Title: Proteome changes in Drosophila wing imaginal discs heterozygous for RpS3 compared with wild type

Heterozygous loss of a ribosomal protein gene such as RpS3 causes the Drosophila 'Minute' phenotype: slower growth, reduced translation and elimination by wild-type neighbours in cell competition. Many of these effects are driven by the transcription factor Xrp1, which is induced in ribosomal protein mutant cells and acts with its partner Irbp18. Wing imaginal discs from wandering third-instar larvae of RpS3+/- animals were compared with wild-type discs.

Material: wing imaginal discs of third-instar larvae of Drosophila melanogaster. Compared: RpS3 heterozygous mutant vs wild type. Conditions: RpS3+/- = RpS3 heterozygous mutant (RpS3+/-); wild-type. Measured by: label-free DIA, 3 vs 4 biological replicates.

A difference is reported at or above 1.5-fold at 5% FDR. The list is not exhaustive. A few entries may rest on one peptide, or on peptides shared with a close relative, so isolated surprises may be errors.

Of 5368 proteins compared, 144 were higher and 56 lower in “RpS3+/-” than in “wild-type”.

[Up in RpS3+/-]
gene	description	factor	replicates agreeing
GstE6	Glutathione S transferase E6	30-fold	3/3
AOX1	Aldehyde oxidase 2	17-fold	3/3
Arc1	Activity-regulated cytoskeleton associated protein 1	13-fold	3/3
Dmel\CG15784	IP13321p	12-fold	3/3
Rdh1	NADP-retinol dehydrogenase	9.5-fold	3/3
Dmel\CG18547	IP11040p	7.9-fold	3/3
Dmel\CG3397	GH17980p	6.9-fold	3/3
Nt5b	5' nucleotidase B, isoform G	6.8-fold	3/3
rdog	LD17001p	5.7-fold	3/3
Irbp18	GEO08928p1	4.7-fold	3/3
Dmel\CG6034	Amine oxidase domain-containing protein	4.7-fold	3/3
JhI-26	Juvenile hormone-inducible protein 26	4.2-fold	3/3
Ugt302K1	UDP-glucuronosyltransferase	4-fold	3/3
MRP	Multidrug-Resistance like protein 1, isoform I	3.7-fold	3/3
Ku80	ATP-dependent DNA helicase II subunit 2	3.5-fold	3/3
amd/Ddc	3,4-dihydroxyphenylacetaldehyde synthase	3.5-fold	3/3
Nepl3	LD31822p	3.5-fold	3/3
Dmel\CG10581	IP06402p	3.3-fold	3/3
Irbp	ATP-dependent DNA helicase 2 subunit 1	3-fold	3/3
Tep4	Thioester-containing protein 4, isoform C	2.9-fold	3/3
Dmel\CG12929	GEO10290p1	2.8-fold	3/3
ref(2)P	Protein ref(2)P	2.8-fold	3/3
Dmel\CG6769	LD10434p	2.8-fold	3/3
Dif	Dorsal-related immunity factor Dif	2.8-fold	3/3
Dmel\CG17327	aminoacyl-tRNA hydrolase	2.8-fold	3/3
Nep5	Neprilysin 5, isoform D	2.7-fold	3/3
scaf	Inactive serine protease scarface	2.7-fold	3/3
RIOK2	non-specific serine/threonine protein kinase	2.6-fold	3/3
anon-WO0172774.89	Uncharacterized protein, isoform A	2.6-fold	3/3
Nubp2	Cytosolic Fe-S cluster assembly factor Nubp2 homolog	2.6-fold	3/3
Ugt302C1	GM04645p	2.5-fold	3/3
Sat	SD26038p	2.5-fold	3/3
LTV1	Protein LTV1 homolog	2.5-fold	3/3
Dmel\CG10916	LD46221p	2.5-fold	3/3
CG3568	ADP-ribosylarginine hydrolase CG3568	2.5-fold	3/3
puml	Pummelig, isoform A	2.4-fold	3/3
PPO2	Phenoloxidase 2	2.4-fold	3/3
l(2)SH0834	FI06463p	2.4-fold	3/3
Dmel\CG2076	RH72958p	2.4-fold	3/3
Dmel\CG3008	Serine/threonine-protein kinase RIO3	2.3-fold	3/3
spn-E	Probable ATP-dependent RNA helicase spindle-E	2.3-fold	3/3
eIF6	Eukaryotic translation initiation factor 6	2.2-fold	3/3
CG11005	LD44221p	2.2-fold	3/3
rad50	DNA repair protein RAD50	2.2-fold	3/3
Nmd3	60S ribosomal export protein NMD3	2.1-fold	3/3
Ctu2	Cytoplasmic tRNA 2-thiolation protein 2	2.1-fold	3/3
PPO1	tyrosinase	2.1-fold	3/3
mthl10	Probable G-protein coupled receptor Mth-like 10	2.1-fold	3/3
mre11	Double-strand break repair protein	2.1-fold	3/3
Sbds	Ribosome maturation protein SBDS	2-fold	3/3
Cyp6d4	Probable cytochrome P450 6d4	2-fold	3/3
Dmel\CG2972	RNA-binding protein NOB1	2-fold	3/3
Parp	Poly [ADP-ribose] polymerase	2-fold	3/3
frac	FI18763p1	2-fold	3/3
Tdp1	Tyrosyl-DNA phosphodiesterase 1	2-fold	3/3
Gclc	Glutamate--cysteine ligase	2-fold	3/3
CG10162	Tr-type G domain-containing protein	2-fold	3/3
Dmel\CG17187	DnaJ homolog subfamily C member 17	1.9-fold	3/3
Archease	Protein archease-like	1.9-fold	3/3
65K	RRM domain-containing protein	1.9-fold	3/3
Dmel\CG11158	RH22417p	1.9-fold	3/3
Swim	RE01730p	1.9-fold	3/3
CHKov1	CHK domain ov1	1.9-fold	3/3
Dmel\CG11710	Uncharacterized protein, isoform B	1.9-fold	3/3
Dmel\CG18596	LP02352p	1.9-fold	3/3
obe	Obelus	1.9-fold	3/3
RPA1	Replication protein A 70 kDa DNA-binding subunit	1.9-fold	3/3
EG:125H10.1	SD17974p	1.9-fold	3/3
Nfs1	Cysteine desulfurase, mitochondrial	1.9-fold	3/3
Dmel\CG12171	Ketoreductase domain-containing protein	1.8-fold	3/3
bys	Bystin	1.8-fold	3/3
Dmel\CG1582	Putative ATP-dependent RNA helicase DHX57	1.8-fold	3/3
CIAPIN1	Anamorsin homolog	1.8-fold	3/3
teq	Tequila, isoform G	1.8-fold	3/3
Mocs1	Molybdenum cofactor biosynthesis protein 1	1.8-fold	3/3
Dme_CG7627	Multidrug resistance protein 5, isoform E	1.8-fold	3/3
Dmel\CG30100	AT22563p2	1.8-fold	3/3
bcn92	LYR motif-containing protein 4 homolog	1.8-fold	3/3
GstT1	Glutathione S transferase T1	1.8-fold	3/3
Dmel\CG2701	EG:95B7.9 protein	1.8-fold	3/3
Esyt2	Extended synaptotagmin-like protein 2, isoform C	1.8-fold	3/3
Dmel\CG10467	Aldose 1-epimerase	1.8-fold	3/3
Dmel\CG14715	peptidylprolyl isomerase	1.8-fold	3/3
wus	DnaJ homolog subfamily C member 22	1.7-fold	3/3
Kyat	FI04487p	1.7-fold	3/3
BcDNA:GH07466	Uncharacterized protein, isoform D	1.7-fold	3/3
Clbn	Ribosome quality control complex subunit NEMF homolog	1.7-fold	3/3
Pmm2	Phosphomannomutase	1.7-fold	3/3
Rpp20	Ribonuclease P protein subunit p20	1.7-fold	3/3
Afg3l2	AFG3 like matrix AAA peptidase subunit 2, isoform A	1.7-fold	3/3
Ifrd1	Interferon-related developmental regulator 1	1.7-fold	3/3
RPA2	CG9273 protein	1.7-fold	3/3
Pld3	GM01519p	1.7-fold	3/3
Hml	Hemolectin, isoform A	1.7-fold	3/3
Dmel\CG16787	FI07217p	1.7-fold	3/3
BcDNA:RH54117	Uncharacterized protein, isoform C	1.7-fold	3/3
mal	Molybdenum cofactor sulfurase	1.7-fold	3/3
PolQ	DNA polymerase theta	1.7-fold	3/3
Ns3	Large subunit GTPase 1 homolog	1.7-fold	3/3
Arts	Artemis, isoform B	1.7-fold	3/3
Cht7	Chitinase 7	1.7-fold	3/3
BcDNA:GH03108	DnaJ homolog subfamily C member 21	1.7-fold	3/3
feo	Structural maintenance of chromosomes protein	1.7-fold	3/3
Smyd4-1	SET and MYND domain containing, class 4, member 1, isoform B	1.7-fold	3/3
RtcB	RNA-splicing ligase RtcB homolog	1.7-fold	3/3
La	La protein homolog	1.6-fold	3/3
CaMKII	Calcium/calmodulin-dependent protein kinase type II alpha chain	1.6-fold	3/3
Dph7	Diphthine methyltransferase	1.6-fold	3/3
Dmel\CG10005	RE59626p	1.6-fold	3/3
DNAlig3	DNA ligase	1.6-fold	3/3
rgn	Regeneration, isoform B	1.6-fold	3/3
Ctu1	Cytoplasmic tRNA 2-thiolation protein 1	1.6-fold	3/3
wfs1	Wolframin	1.6-fold	3/3
Dmel\CG12268	Fatty acyl-CoA reductase	1.6-fold	3/3
Mrp4	Multidrug resistance protein 5, isoform E	1.6-fold	3/3
LeuRS-m	leucine--tRNA ligase	1.6-fold	3/3
Col4a1	Collagen alpha-1(IV) chain	1.6-fold	3/3
Dmel\CG8060	BTB domain-containing protein	1.6-fold	3/3
CG5969	Vacuolar ATPase assembly integral membrane protein VMA21 homolog	1.6-fold	3/3
HBS1	Protein HBS1	1.6-fold	3/3
Lon	Lon protease homolog, mitochondrial	1.6-fold	3/3
nxf2	Nuclear RNA export factor 2	1.6-fold	3/3
Dmel\CG9372	Phenoloxidase-activating factor 2	1.6-fold	3/3
Xpc	DNA repair protein complementing XP-C cells homolog	1.6-fold	3/3
RnrL	Ribonucleoside-diphosphate reductase large subunit	1.6-fold	3/3
Dbp80	DEAD-box helicase Dbp80	1.5-fold	3/3
Dmel\CG14696	Arrestin C-terminal-like domain-containing protein	1.5-fold	3/3
ab/br	Protein abrupt	1.5-fold	3/3
Dmel\CG7054	GH14779p	1.5-fold	3/3
yellow-e	RE55542p	1.5-fold	3/3
Dmel\CG4592	Enoyl-CoA delta isomerase 1, mitochondrial	1.5-fold	3/3
NaPi-T	Na[+]-dependent inorganic phosphate cotransporter, isoform A	1.5-fold	3/3
Lst8	Protein LST8 homolog	1.5-fold	3/3
Tsr1	Pre-rRNA-processing protein TSR1 homolog	1.5-fold	3/3
MET30	WD repeat domain-containing protein 83	1.5-fold	3/3
RNaseZ	Ribonuclease Z, mitochondrial	1.5-fold	3/3
AC	GH08173p	1.5-fold	3/3
CalpB/CalpA/CalpC	Calpain-B	1.5-fold	3/3
Sccpdh2	RH49330p	1.5-fold	3/3

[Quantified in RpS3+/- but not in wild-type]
gene	description	replicates detected
Dmel\CG32249	LP04239p	3/3
Cyp6a23/Cyp6a17/Cyp6a2/…	Probable cytochrome P450 6a23	3/3
CG2909	ADP-ribosylarginine hydrolase CG2909	3/3
Cyp6a2/Cyp6a20/Cyp6a23/…	Cytochrome P450 6a2	3/3
Dmel\CG10918	Uncharacterized protein	3/3

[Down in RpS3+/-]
gene name	description	factor	replicates agreeing
Hsp67Ba	Heat shock protein 67B1	3.4-fold	3/3
Hsp23	Heat shock protein 23	3.4-fold	3/3
nebu	HL01062p	3-fold	3/3
unmet	Carnosine N-methyltransferase unmet	2.9-fold	3/3
bdg	Sodium-dependent transporter bedraggled	2.8-fold	2/2
Dmel\CG11854	Protein takeout	2.8-fold	3/3
RpL22-like	Large ribosomal subunit protein eL22	2.7-fold	3/3
Dmel\CG4382	FI17410p1	2.6-fold	3/3
His1	Histone H1	2.5-fold	3/3
Ugt36D1	UDP-glucuronosyltransferase	2.5-fold	3/3
Mnn1	Menin	2.4-fold	3/3
Phgdh	GH03305p	2.2-fold	3/3
FASN2	Fatty acid synthase 1, isoform C	2.1-fold	2/2
betaTub60D/betaTub56D/betaTub85D	Tubulin beta-3 chain	2.1-fold	3/3
Tmx3	LD24073p	2.1-fold	3/3
CG9416-PA	FXNA-like protease	2.1-fold	3/3
CT12588	FI21252p1	2.1-fold	3/3
pdgy	Luciferin 4-monooxygenase	2-fold	3/3
NC2beta	Protein Dr1	2-fold	3/3
Dmel\CG3842	GH10714p	2-fold	3/3
Nrt	Neurotactin	2-fold	3/3
CREG	Cellular repressor of E1A-stimulated genes, isoform A	1.9-fold	3/3
Tim17a1	Probable mitochondrial import inner membrane translocase subunit Tim17 3	1.9-fold	3/3
ltl	FI03225p	1.9-fold	3/3
Dmel\CG33643	Uncharacterized protein	1.9-fold	3/3
EloC	Elongin-C	1.8-fold	3/3
Gnpda	Glucosamine-6-phosphate deaminase	1.8-fold	3/3
Psat	Phosphoserine aminotransferase	1.8-fold	3/3
Tbcb	Tubulin-binding cofactor B	1.8-fold	3/3
Sfxn1-3	Sideroflexin-1-3	1.8-fold	3/3
Dmel\CG4914	LP11612p	1.8-fold	3/3
tutl	Protein turtle	1.8-fold	3/3
Nep2	Neprilysin-2	1.8-fold	3/3
Dmel\CG7492	LD12639p	1.8-fold	3/3
rst	Irregular chiasm C-roughest protein	1.8-fold	3/3
Adk3	Adenosine kinase	1.7-fold	3/3
TP53INP	Diabetes and obesity regulated, isoform G	1.7-fold	3/3
hbs	Hibris, isoform B	1.7-fold	3/3
Dmel\CG14657	LD28447p	1.7-fold	3/3
BcDNA:RE30174	CG16985 protein	1.7-fold	3/3
neo		1.7-fold	3/3
ago	F-box/WD repeat-containing protein 7	1.7-fold	3/3
GstD3	Inactive glutathione S-transferase D3	1.6-fold	3/3
15010468	Haloacid dehalogenase-like hydrolase domain-containing protein 2	1.6-fold	3/3
GNBP3	Gram-negative bacteria-binding protein 3	1.6-fold	3/3
Tsp74F	Tetraspanin	1.6-fold	3/3
Acox57D-p	Acyl-coenzyme A oxidase	1.6-fold	3/3
Tsp	Thrombospondin, isoform A	1.6-fold	3/3
Sema2b	Semaphorin 2b, isoform D	1.6-fold	3/3
Eip75B	Ecdysone-induced protein 75B, isoform B	1.6-fold	3/3
pst	GH06117p	1.5-fold	3/3
bib	Neurogenic protein big brain	1.5-fold	3/3
Dmel\CG2202	RE22038p	1.5-fold	3/3
crim	UPAR/Ly6 domain-containing protein crim	1.5-fold	3/3
Dmel\CG9775	RE74585p	1.5-fold	3/3
sea	Citrate transport protein	1.5-fold	3/3

Among the proteins that rise are Irbp18, the dimerization partner of Xrp1, detoxification enzymes such as GstE6, Ugt302K1 and Cyp6a cytochromes P450, the Ku70/Ku80 DNA repair pair, and ribosome assembly factors RIOK2 and Tsr1. RpS3 itself is only slightly lower, and the difference does not reach significance. Minute larvae develop more slowly, so differences in developmental timing could contribute to some changes, such as the lower small heat shock proteins Hsp23 and Hsp67Ba.